# Glycine max 3-phosphoshikimate 1-carboxyvinyltransferase (LOC100789268)

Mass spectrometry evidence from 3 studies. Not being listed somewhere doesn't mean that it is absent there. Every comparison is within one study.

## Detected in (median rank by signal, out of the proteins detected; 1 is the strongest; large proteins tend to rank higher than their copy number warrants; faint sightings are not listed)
- radicle: #1900 of 3100 (1 study)
- leaf: #3200 of 7200 (1 study)
- root: #3600 of 5500 (1 study)